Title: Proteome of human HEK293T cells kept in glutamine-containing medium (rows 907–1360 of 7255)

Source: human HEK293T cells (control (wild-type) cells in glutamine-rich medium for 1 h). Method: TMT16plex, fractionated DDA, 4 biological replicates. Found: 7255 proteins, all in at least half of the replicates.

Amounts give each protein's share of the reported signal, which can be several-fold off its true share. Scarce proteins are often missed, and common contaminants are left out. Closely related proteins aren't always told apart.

gene	protein	abundance (%)
IFIT1	Antiviral innate immune response effector IFIT1	0.025
SEPTIN11	Septin-11	0.025
TES	Testin	0.025
CHAMP1	Chromosome alignment-maintaining phosphoprotein 1	0.025
RAB1B	Ras-related protein Rab-1B	0.025
SNX2	Sorting nexin-2	0.025
WDHD1	WD repeat and HMG-box DNA-binding protein 1	0.025
DNAJC9	DnaJ homolog subfamily C member 9	0.025
WNK1	Serine/threonine-protein kinase WNK1	0.025
RPS15	Small ribosomal subunit protein uS19	0.025
AKR1A1	Aldo-keto reductase family 1 member A1	0.025
AQR	RNA helicase aquarius	0.025
U2AF2	Splicing factor U2AF 65 kDa subunit	0.025
UBE2N	Ubiquitin-conjugating enzyme E2 N	0.025
MYCBP2	E3 ubiquitin-protein ligase MYCBP2	0.025
LRBA	Lipopolysaccharide-responsive and beige-like anchor protein	0.025
RPL38	Large ribosomal subunit protein eL38	0.025
RBM10	RNA-binding protein 10	0.025
SF1	Splicing factor 1	0.025
MIF	Macrophage migration inhibitory factor	0.025
PITPNB	Phosphatidylinositol transfer protein beta isoform	0.025
ACTR2	Actin-related protein 2	0.025
DDX27	Probable ATP-dependent RNA helicase DDX27	0.025
TAF15	TATA-binding protein-associated factor 2N	0.025
USO1	General vesicular transport factor p115	0.025
RFC2	Replication factor C subunit 2	0.025
CHD1	Chromodomain-helicase-DNA-binding protein 1	0.025
CDC73	Parafibromin	0.025
SNW1	SNW domain-containing protein 1	0.025
PLS1	Plastin-1	0.025
SMARCA4	SWI/SNF-related matrix-associated actin-dependent regulator of chromatin subfamily A member 4	0.025
LAMP2	Lysosome-associated membrane glycoprotein 2	0.025
NUP107	Nuclear pore complex protein Nup107	0.025
GFPT1	Glutamine--fructose-6-phosphate aminotransferase [isomerizing] 1	0.025
EDC4	Enhancer of mRNA-decapping protein 4	0.025
SUCLA2	Succinate--CoA ligase [ADP-forming] subunit beta, mitochondrial	0.025
RNPEP	Aminopeptidase B	0.025
CMTR1	Cap-specific mRNA (nucleoside-2'-O-)-methyltransferase 1	0.024
LRPAP1	Alpha-2-macroglobulin receptor-associated protein	0.024
RPRD1B	Regulation of nuclear pre-mRNA domain-containing protein 1B	0.024
PLRG1	Pleiotropic regulator 1	0.024
HTATSF1	17S U2 SnRNP complex component HTATSF1	0.024
HMOX2	Heme oxygenase 2	0.024
USP15	Ubiquitin carboxyl-terminal hydrolase 15	0.024
PYCR2	Pyrroline-5-carboxylate reductase 2	0.024
DTYMK	Thymidylate kinase	0.024
CLNS1A	Methylosome subunit pICln	0.024
NKRF	NF-kappa-B-repressing factor	0.024
SLC1A5	Neutral amino acid transporter B(0)	0.024
CHMP1A	Charged multivesicular body protein 1a	0.024
SMARCC2	SWI/SNF complex subunit SMARCC2	0.024
MRPS28	Small ribosomal subunit protein bS1m	0.024
P4HA1	Prolyl 4-hydroxylase subunit alpha-1	0.024
AFG3L2	Mitochondrial inner membrane m-AAA protease component AFG3L2	0.024
MRPS26	Small ribosomal subunit protein mS26	0.024
LIG3	DNA ligase 3	0.024
DBI	Acyl-CoA-binding protein	0.024
SLIRP	SRA stem-loop-interacting RNA-binding protein, mitochondrial	0.024
FSCN1	Fascin	0.024
NHERF1	Na(+)/H(+) exchange regulatory cofactor NHE-RF1	0.024
SNRPB2	U2 small nuclear ribonucleoprotein B''	0.024
MYO6	Unconventional myosin-VI	0.024
MTDH	Protein LYRIC	0.024
STUB1	E3 ubiquitin-protein ligase CHIP	0.024
PPP1R12A	Protein phosphatase 1 regulatory subunit 12A	0.024
VAPA	Vesicle-associated membrane protein-associated protein A	0.024
GTF2B	Transcription initiation factor IIB	0.024
DFFA	DNA fragmentation factor subunit alpha	0.024
FAF1	FAS-associated factor 1	0.024
NUTF2	Nuclear transport factor 2	0.024
CYB5R3	NADH-cytochrome b5 reductase 3	0.024
KDM1A	Lysine-specific histone demethylase 1A	0.024
SMU1	WD40 repeat-containing protein SMU1	0.024
SKIC3	Superkiller complex protein 3	0.024
PTCD3	Small ribosomal subunit protein mS39	0.024
PPHLN1	Periphilin-1	0.024
IFIT3	Interferon-induced protein with tetratricopeptide repeats 3	0.024
THOC2	THO complex subunit 2	0.024
SRSF2	Serine/arginine-rich splicing factor 2	0.024
GSR	Glutathione reductase, mitochondrial	0.024
CUL1	Cullin-1	0.024
RECQL	ATP-dependent DNA helicase Q1	0.023
PREP	Prolyl endopeptidase	0.023
RRP1B	Ribosomal RNA processing protein 1 homolog B	0.023
AGPS	Alkyldihydroxyacetonephosphate synthase, peroxisomal	0.023
ITGB1	Integrin beta-1	0.023
NUDT5	ADP-sugar pyrophosphatase	0.023
CPD	Carboxypeptidase D	0.023
DNTTIP2	Deoxynucleotidyltransferase terminal-interacting protein 2	0.023
EHD1	EH domain-containing protein 1	0.023
RPS15A	Small ribosomal subunit protein uS8	0.023
UQCRB	Cytochrome b-c1 complex subunit 7	0.023
CTNNBL1	Beta-catenin-like protein 1	0.023
KIF4A	Chromosome-associated kinesin KIF4A	0.023
MESD	LRP chaperone MESD	0.023
WDR1	WD repeat-containing protein 1	0.023
WAPL	Wings apart-like protein homolog	0.023
ACOT7	Cytosolic acyl coenzyme A thioester hydrolase	0.023
UHRF1	E3 ubiquitin-protein ligase UHRF1	0.023
ANXA7	Annexin A7	0.023
EIF4G3	Eukaryotic translation initiation factor 4 gamma 3	0.023
RPS29	Small ribosomal subunit protein uS14	0.023
FHL1	Four and a half LIM domains protein 1	0.023
NUFIP2	FMR1-interacting protein NUFIP2	0.023
SART3	Spliceosome associated factor 3, U4/U6 recycling protein	0.023
UTP15	U3 small nucleolar RNA-associated protein 15 homolog	0.023
SMARCE1	SWI/SNF-related matrix-associated actin-dependent regulator of chromatin subfamily E member 1	0.023
HSD17B10	3-hydroxyacyl-CoA dehydrogenase type-2	0.023
CHORDC1	Cysteine and histidine-rich domain-containing protein 1	0.023
UGGT1	UDP-glucose:glycoprotein glucosyltransferase 1	0.023
SRI	Sorcin	0.023
SMAP	Small acidic protein	0.023
NDUFS3	NADH dehydrogenase [ubiquinone] iron-sulfur protein 3, mitochondrial	0.023
FBL	rRNA 2'-O-methyltransferase fibrillarin	0.023
IGF2R	Cation-independent mannose-6-phosphate receptor	0.023
RAB10	Ras-related protein Rab-10	0.023
NVL	Nuclear valosin-containing protein-like	0.023
GNL2	Nucleolar GTP-binding protein 2	0.023
RRS1	Ribosome biogenesis regulatory protein homolog	0.023
TRA2A	Transformer-2 protein homolog alpha	0.023
SF3A2	Splicing factor 3A subunit 2	0.023
CIP2A	Protein CIP2A	0.023
ADSS2	Adenylosuccinate synthetase isozyme 2	0.023
PPA2	Inorganic pyrophosphatase 2, mitochondrial	0.023
RPL35A	Large ribosomal subunit protein eL33	0.023
ARRB1	Beta-arrestin-1	0.023
UCHL5	Ubiquitin carboxyl-terminal hydrolase isozyme L5	0.023
USP14	Ubiquitin carboxyl-terminal hydrolase 14	0.023
OPA1	Dynamin-like GTPase OPA1, mitochondrial	0.023
G3BP2	Ras GTPase-activating protein-binding protein 2	0.023
GSTM2	Glutathione S-transferase Mu 2	0.022
MRPS22	Small ribosomal subunit protein mS22	0.022
CCDC86	Coiled-coil domain-containing protein 86	0.022
AASDHPPT	L-aminoadipate-semialdehyde dehydrogenase-phosphopantetheinyl transferase	0.022
PBRM1	Protein polybromo-1	0.022
NRDC	Nardilysin	0.022
TPD52L2	Tumor protein D54	0.022
NOC2L	Nucleolar complex protein 2 homolog	0.022
OASL	2'-5'-oligoadenylate synthase-like protein	0.022
PFDN2	Prefoldin subunit 2	0.022
EXOSC2	Exosome complex component RRP4	0.022
CSNK2B	Casein kinase II subunit beta	0.022
FAM136A	Protein FAM136A	0.022
ARPC2	Actin-related protein 2/3 complex subunit 2	0.022
BAG6	Large proline-rich protein BAG6	0.022
M6PR	Cation-dependent mannose-6-phosphate receptor	0.022
PCM1	Pericentriolar material 1 protein	0.022
TBCD	Tubulin-specific chaperone D	0.022
LIMA1	LIM domain and actin-binding protein 1	0.022
ADK	Adenosine kinase	0.022
ALYREF	THO complex subunit 4	0.022
MTAP	S-methyl-5'-thioadenosine phosphorylase	0.022
CHERP	Calcium homeostasis endoplasmic reticulum protein	0.022
NCBP1	Nuclear cap-binding protein subunit 1	0.022
AIMP1	Aminoacyl tRNA synthase complex-interacting multifunctional protein 1	0.022
POLR3A	DNA-directed RNA polymerase III subunit RPC1	0.022
UGP2	UTP--glucose-1-phosphate uridylyltransferase	0.022
KIF2A	Kinesin-like protein KIF2A	0.022
GRWD1	Glutamate-rich WD repeat-containing protein 1	0.022
DDX24	ATP-dependent RNA helicase DDX24	0.022
VRK1	Serine/threonine-protein kinase VRK1	0.022
PSMD7	26S proteasome non-ATPase regulatory subunit 7	0.022
IPO9	Importin-9	0.022
RBBP6	E3 ubiquitin-protein ligase RBBP6	0.022
POLR3B	DNA-directed RNA polymerase III subunit RPC2	0.022
MRPL12	Large ribosomal subunit protein bL12m	0.022
SORD	Sorbitol dehydrogenase	0.022
ALDH1B1	Aldehyde dehydrogenase X, mitochondrial	0.022
MTOR	Serine/threonine-protein kinase mTOR	0.022
CYFIP1	Cytoplasmic FMR1-interacting protein 1	0.022
EPPK1	Epiplakin	0.022
GIGYF2	GRB10-interacting GYF protein 2	0.022
SBDS	Ribosome maturation protein SBDS	0.022
CCDC6	Coiled-coil domain-containing protein 6	0.022
PWP2	Periodic tryptophan protein 2 homolog	0.022
SAMHD1	Deoxynucleoside triphosphate triphosphohydrolase SAMHD1	0.022
EML4	Echinoderm microtubule-associated protein-like 4	0.021
TPM3	Tropomyosin alpha-3 chain	0.021
BUB1B	Mitotic checkpoint serine/threonine-protein kinase BUB1 beta	0.021
XPOT	Exportin-T	0.021
PRKACA	cAMP-dependent protein kinase catalytic subunit alpha	0.021
PPP6C	Serine/threonine-protein phosphatase 6 catalytic subunit	0.021
DDX10	Probable ATP-dependent RNA helicase DDX10	0.021
AIMP2	Aminoacyl tRNA synthase complex-interacting multifunctional protein 2	0.021
DAP3	Small ribosomal subunit protein mS29	0.021
RAB2A	Ras-related protein Rab-2A	0.021
CAPN1	Calpain-1 catalytic subunit	0.021
SAP18	Histone deacetylase complex subunit SAP18	0.021
AP1G1	AP-1 complex subunit gamma-1	0.021
MRPS27	Small ribosomal subunit protein mS27	0.021
EIF2B1	Translation initiation factor eIF2B subunit alpha	0.021
ADRM1	Proteasomal ubiquitin receptor ADRM1	0.021
STRBP	Spermatid perinuclear RNA-binding protein	0.021
KDM3B	Lysine-specific demethylase 3B	0.021
CEP170	Centrosomal protein of 170 kDa	0.021
TJP2	Tight junction protein 2	0.021
TTC4	Tetratricopeptide repeat protein 4	0.021
HGS	Hepatocyte growth factor-regulated tyrosine kinase substrate	0.021
ACSL4	Long-chain-fatty-acid--CoA ligase 4	0.021
DST	Dystonin	0.021
AHCYL1	S-adenosylhomocysteine hydrolase-like protein 1	0.021
BRD2	Bromodomain-containing protein 2	0.021
NSFL1C	NSFL1 cofactor p47	0.021
PTPN11	Tyrosine-protein phosphatase non-receptor type 11	0.021
ESF1	ESF1 homolog	0.021
CLASP2	CLIP-associating protein 2	0.021
MOV10	Helicase MOV-10	0.021
PAFAH1B1	Platelet-activating factor acetylhydrolase IB subunit beta	0.021
TOMM5	Mitochondrial import receptor subunit TOM5 homolog	0.021
CRK	Adapter molecule crk	0.021
STAG2	Cohesin subunit SA-2	0.021
IREB2	Iron-responsive element-binding protein 2	0.021
ACTL6A	Actin-like protein 6A	0.021
ALDH3A2	Aldehyde dehydrogenase family 3 member A2	0.021
EXOC6	Exocyst complex component 6	0.021
WDR12	Ribosome biogenesis protein WDR12	0.021
HSPA14	Heat shock 70 kDa protein 14	0.021
NOL11	Nucleolar protein 11	0.021
FLII	Protein flightless-1 homolog	0.021
OSBP	Oxysterol-binding protein 1	0.021
EFL1	Elongation factor-like GTPase 1	0.021
MRPS5	Small ribosomal subunit protein uS5m	0.021
ROCK2	Rho-associated protein kinase 2	0.021
TRIM33	E3 ubiquitin-protein ligase TRIM33	0.021
RAI14	Ankycorbin	0.021
PMM2	Phosphomannomutase 2	0.021
YWHAB	14-3-3 protein beta/alpha	0.021
RPN2	Dolichyl-diphosphooligosaccharide--protein glycosyltransferase subunit 2	0.021
RPS21	Small ribosomal subunit protein eS21	0.021
POLE3	DNA polymerase epsilon subunit 3	0.021
PGRMC1	Membrane-associated progesterone receptor component 1	0.021
MTHFD1L	Monofunctional C1-tetrahydrofolate synthase, mitochondrial	0.021
TPX2	Targeting protein for Xklp2	0.021
TRIP13	Pachytene checkpoint protein 2 homolog	0.021
SRP68	Signal recognition particle subunit SRP68	0.021
GGH	Gamma-glutamyl hydrolase	0.021
OGT	UDP-N-acetylglucosamine--peptide N-acetylglucosaminyltransferase 110 kDa subunit	0.021
MRTO4	mRNA turnover protein 4 homolog	0.021
RCC1	Regulator of chromosome condensation	0.021
ABCD3	ATP-binding cassette sub-family D member 3	0.021
NUP160	Nuclear pore complex protein Nup160	0.021
C9orf78	Splicing factor C9orf78	0.021
CLPX	ATP-dependent clpX-like chaperone, mitochondrial	0.021
GRSF1	G-rich sequence factor 1	0.021
ZW10	Centromere/kinetochore protein zw10 homolog	0.021
PTK2	Focal adhesion kinase 1	0.021
NUP210	Nuclear pore membrane glycoprotein 210	0.021
KIF23	Kinesin-like protein KIF23	0.021
POLA1	DNA polymerase alpha catalytic subunit	0.02
PSMD8	26S proteasome non-ATPase regulatory subunit 8	0.02
IGF2BP3	Insulin-like growth factor 2 mRNA-binding protein 3	0.02
SWAP70	Switch-associated protein 70	0.02
PACSIN2	Protein kinase C and casein kinase substrate in neurons protein 2	0.02
CUL5	Cullin-5	0.02
OAT	Ornithine aminotransferase, mitochondrial	0.02
TXNRD1	Thioredoxin reductase 1, cytoplasmic	0.02
PRRC1	Protein PRRC1	0.02
AKAP1	A-kinase anchor protein 1, mitochondrial	0.02
NUDT21	Cleavage and polyadenylation specificity factor subunit 5	0.02
EPS15	Epidermal growth factor receptor substrate 15	0.02
PSMA6	Proteasome subunit alpha type-6	0.02
BOD1L1	Biorientation of chromosomes in cell division protein 1-like 1	0.02
ACAD9	Complex I assembly factor ACAD9, mitochondrial	0.02
VAT1	Synaptic vesicle membrane protein VAT-1 homolog	0.02
PFKM	ATP-dependent 6-phosphofructokinase, muscle type	0.02
POLR1B	DNA-directed RNA polymerase I subunit RPA2	0.02
SAMM50	Sorting and assembly machinery component 50 homolog	0.02
TBC1D15	TBC1 domain family member 15	0.02
YTHDF2	YTH domain-containing family protein 2	0.02
ACADM	Medium-chain specific acyl-CoA dehydrogenase, mitochondrial	0.02
UBQLN1	Ubiquilin-1	0.02
SLC25A13	Electrogenic aspartate/glutamate antiporter SLC25A13, mitochondrial	0.02
WDR3	WD repeat-containing protein 3	0.02
PHF3	PHD finger protein 3	0.02
RBM17	Splicing factor 45	0.02
ACO1	Cytoplasmic aconitate hydratase	0.02
RPS24	Small ribosomal subunit protein eS24	0.02
NXF1	Nuclear RNA export factor 1	0.02
CDK4	Cyclin-dependent kinase 4	0.02
XPNPEP1	Xaa-Pro aminopeptidase 1	0.02
PFDN1	Prefoldin subunit 1	0.02
CPSF6	Cleavage and polyadenylation specificity factor subunit 6	0.02
S100A11	Protein S100-A11	0.02
SCAMP3	Secretory carrier-associated membrane protein 3	0.02
PRRC2B	Protein PRRC2B	0.02
TSFM	Elongation factor Ts, mitochondrial	0.02
AP1B1	AP-1 complex subunit beta-1	0.02
TBCB	Tubulin-folding cofactor B	0.02
STK4	Serine/threonine-protein kinase 4	0.02
RBM22	Pre-mRNA-splicing factor RBM22	0.02
GLA	Alpha-galactosidase A	0.02
NLN	Neurolysin, mitochondrial	0.02
BCAS2	Pre-mRNA-splicing factor SPF27	0.02
NUP88	Nuclear pore complex protein Nup88	0.02
POLDIP3	Polymerase delta-interacting protein 3	0.02
PRKAR2A	cAMP-dependent protein kinase type II-alpha regulatory subunit	0.02
ARMC6	Armadillo repeat-containing protein 6	0.02
CAPN2	Calpain-2 catalytic subunit	0.02
FXR1	RNA-binding protein FXR1	0.02
NAP1L4	Nucleosome assembly protein 1-like 4	0.02
SRM	Spermidine synthase	0.02
GTF3C5	General transcription factor 3C polypeptide 5	0.02
RPL30	Large ribosomal subunit protein eL30	0.02
APEH	Acylamino-acid-releasing enzyme	0.02
MT-CO2	Cytochrome c oxidase subunit 2	0.02
HMGB3	High mobility group protein B3	0.02
DHX8	ATP-dependent RNA helicase DHX8	0.02
ABHD10	Palmitoyl-protein thioesterase ABHD10, mitochondrial	0.02
PUM1	Pumilio homolog 1	0.02
UTRN	Utrophin	0.02
PSMD6	26S proteasome non-ATPase regulatory subunit 6	0.02
ANKRD17	Ankyrin repeat domain-containing protein 17	0.02
MAPRE2	Microtubule-associated protein RP/EB family member 2	0.02
SHMT1	Serine hydroxymethyltransferase, cytosolic	0.02
NUP188	Nucleoporin NUP188	0.02
TP53	Cellular tumor antigen p53	0.019
RPL36A	Large ribosomal subunit protein eL42	0.019
MPHOSPH10	U3 small nucleolar ribonucleoprotein protein MPP10	0.019
NDUFA9	NADH dehydrogenase [ubiquinone] 1 alpha subcomplex subunit 9, mitochondrial	0.019
CSTF2T	Cleavage stimulation factor subunit 2 tau variant	0.019
NMT1	Glycylpeptide N-tetradecanoyltransferase 1	0.019
TBL3	Transducin beta-like protein 3	0.019
WDR36	WD repeat-containing protein 36	0.019
CTNND1	Catenin delta-1	0.019
WDR43	WD repeat-containing protein 43	0.019
ATP6V1C1	V-type proton ATPase subunit C 1	0.019
USP39	Ubiquitin carboxyl-terminal hydrolase 39	0.019
DHX16	Pre-mRNA-splicing factor ATP-dependent RNA helicase DHX16	0.019
METAP1	Methionine aminopeptidase 1	0.019
RPS28	Small ribosomal subunit protein eS28	0.019
IGF2BP2	Insulin-like growth factor 2 mRNA-binding protein 2	0.019
EWSR1	RNA-binding protein EWS	0.019
HLA-B	HLA class I histocompatibility antigen, B alpha chain	0.019
ADD1	Alpha-adducin	0.019
BYSL	Bystin	0.019
CDV3	Protein CDV3 homolog	0.019
KRR1	KRR1 small subunit processome component homolog	0.019
HDAC2	Histone deacetylase 2	0.019
DRG2	Developmentally-regulated GTP-binding protein 2	0.019
CLPB	Mitochondrial disaggregase	0.019
DHX38	Pre-mRNA-splicing factor ATP-dependent RNA helicase PRP16	0.019
PGM3	Phosphoacetylglucosamine mutase	0.019
GFM1	Elongation factor G, mitochondrial	0.019
PRMT3	Protein arginine N-methyltransferase 3	0.019
BUB3	Mitotic checkpoint protein BUB3	0.019
KNTC1	Kinetochore-associated protein 1	0.019
PABPN1	Polyadenylate-binding protein 2	0.019
PHF6	PHD finger protein 6	0.019
GATAD2A	Transcriptional repressor p66-alpha	0.019
HMGN5	High mobility group nucleosome-binding domain-containing protein 5	0.019
CHAF1B	Chromatin assembly factor 1 subunit B	0.019
PCID2	PCI domain-containing protein 2	0.019
ADNP	Activity-dependent neuroprotector homeobox protein	0.019
PPME1	Protein phosphatase methylesterase 1	0.019
OGDH	2-oxoglutarate dehydrogenase complex component E1	0.019
STAT3	Signal transducer and activator of transcription 3	0.019
NDUFAF2	NADH dehydrogenase [ubiquinone] 1 alpha subcomplex assembly factor 2	0.019
CFL2	Cofilin-2	0.019
MCMBP	Mini-chromosome maintenance complex-binding protein	0.019
ACSL1	Long-chain-fatty-acid--CoA ligase 1	0.019
CHMP4B	Charged multivesicular body protein 4b	0.019
DPYSL2	Dihydropyrimidinase-related protein 2	0.019
DDX6	Probable ATP-dependent RNA helicase DDX6	0.019
ISG15	Ubiquitin-like protein ISG15	0.019
ERCC6L	DNA excision repair protein ERCC-6-like	0.018
PRPSAP2	Phosphoribosyl pyrophosphate synthase-associated protein 2	0.018
ARHGEF2	Rho guanine nucleotide exchange factor 2	0.018
UBE3A	Ubiquitin-protein ligase E3A	0.018
LMAN1	Protein ERGIC-53	0.018
NDUFC2	NADH dehydrogenase [ubiquinone] 1 subunit C2	0.018
PMPCB	Mitochondrial-processing peptidase subunit beta	0.018
BIRC6	Dual E2 ubiquitin-conjugating enzyme/E3 ubiquitin-protein ligase BIRC6	0.018
MRPL45	Large ribosomal subunit protein mL45	0.018
SRPRA	Signal recognition particle receptor subunit alpha	0.018
EIF1	Eukaryotic translation initiation factor 1	0.018
AP3D1	AP-3 complex subunit delta-1	0.018
RBM27	RNA-binding protein 27	0.018
UBE2M	NEDD8-conjugating enzyme Ubc12	0.018
PSME4	Proteasome activator complex subunit 4	0.018
RBM28	RNA-binding protein 28	0.018
TARS2	Threonine--tRNA ligase, mitochondrial	0.018
CPOX	Oxygen-dependent coproporphyrinogen-III oxidase, mitochondrial	0.018
ACP1	Low molecular weight phosphotyrosine protein phosphatase	0.018
MORF4L1	Mortality factor 4-like protein 1	0.018
LMAN2	Vesicular integral-membrane protein VIP36	0.018
UBA3	NEDD8-activating enzyme E1 catalytic subunit	0.018
NSRP1	Nuclear speckle splicing regulatory protein 1	0.018
SUCLG2	Succinate--CoA ligase [GDP-forming] subunit beta, mitochondrial	0.018
TFIP11	Tuftelin-interacting protein 11	0.018
FDFT1	Squalene synthase	0.018
RBM15	RNA-binding protein 15	0.018
MRPS9	Small ribosomal subunit protein uS9m	0.018
GATAD2B	Transcriptional repressor p66-beta	0.018
NDUFAF4	NADH dehydrogenase [ubiquinone] 1 alpha subcomplex assembly factor 4	0.018
DDX56	Probable ATP-dependent RNA helicase DDX56	0.018
CRNKL1	Crooked neck-like protein 1	0.018
PPP4R3A	Serine/threonine-protein phosphatase 4 regulatory subunit 3A	0.018
TNPO3	Transportin-3	0.018
DYNC2H1	Cytoplasmic dynein 2 heavy chain 1	0.018
YME1L1	ATP-dependent zinc metalloprotease YME1L1	0.018
OXSR1	Serine/threonine-protein kinase OSR1	0.018
SDHB	Succinate dehydrogenase [ubiquinone] iron-sulfur subunit, mitochondrial	0.018
CLTA	Clathrin light chain A	0.018
SPTLC1	Serine palmitoyltransferase 1	0.018
PCBP2	Poly(rC)-binding protein 2	0.018
GPD2	Glycerol-3-phosphate dehydrogenase, mitochondrial	0.018
DPYSL5	Dihydropyrimidinase-related protein 5	0.018
ERLIN2	Erlin-2	0.018
PGM2	Phosphopentomutase	0.018
H1-10	Histone H1.10	0.018
SARS1	Serine--tRNA ligase, cytoplasmic	0.018
BRIX1	Ribosome biogenesis protein BRX1 homolog	0.018
RNH1	Ribonuclease inhibitor	0.018
RCN2	Reticulocalbin-2	0.018
DDX20	Probable ATP-dependent RNA helicase DDX20	0.018
UBR5	E3 ubiquitin-protein ligase UBR5	0.018
EPS15L1	Epidermal growth factor receptor substrate 15-like 1	0.018
PFDN6	Prefoldin subunit 6	0.018
LYAR	Cell growth-regulating nucleolar protein	0.018
DPP3	Dipeptidyl peptidase 3	0.018
SLC25A11	Mitochondrial 2-oxoglutarate/malate carrier protein	0.018
ESD	S-formylglutathione hydrolase	0.018
AGK	Acylglycerol kinase, mitochondrial	0.018
TMEM43	Transmembrane protein 43	0.018
MIA3	Transport and Golgi organization protein 1 homolog	0.018
HYPK	Huntingtin-interacting protein K	0.017
SAR1A	Small COPII coat GTPase SAR1A	0.017
ATXN2	Ataxin-2	0.017
PRDX4	Peroxiredoxin-4	0.017
CLIP1	CAP-Gly domain-containing linker protein 1	0.017
CISD2	CDGSH iron-sulfur domain-containing protein 2	0.017
CSNK2A2	Casein kinase II subunit alpha'	0.017
RAD21	Double-strand-break repair protein rad21 homolog	0.017
PAPSS1	Bifunctional 3'-phosphoadenosine 5'-phosphosulfate synthase 1	0.017
EIF2AK2	Interferon-induced, double-stranded RNA-activated protein kinase	0.017
OGA	Protein O-GlcNAcase	0.017
IFIT2	Interferon-induced protein with tetratricopeptide repeats 2	0.017
SPC24	Kinetochore protein Spc24	0.017
UAP1	UDP-N-acetylhexosamine pyrophosphorylase	0.017
PPP5C	Serine/threonine-protein phosphatase 5	0.017
PPP6R3	Serine/threonine-protein phosphatase 6 regulatory subunit 3	0.017
HBS1L	HBS1-like protein	0.017
CALD1	Caldesmon	0.017
EIF2B3	Translation initiation factor eIF2B subunit gamma	0.017
UBXN7	UBX domain-containing protein 7	0.017
EPHX1	Epoxide hydrolase 1	0.017
LZTFL1	Leucine zipper transcription factor-like protein 1	0.017
AAMP	Angio-associated migratory cell protein	0.017
IQGAP2	Ras GTPase-activating-like protein IQGAP2	0.017
ATP6V1E1	V-type proton ATPase subunit E 1	0.017
LSM4	U6 snRNA-associated Sm-like protein LSm4	0.017
MPRIP	Myosin phosphatase Rho-interacting protein	0.017
GNL1	Guanine nucleotide-binding protein-like 1	0.017
CAPZA1	F-actin-capping protein subunit alpha-1	0.017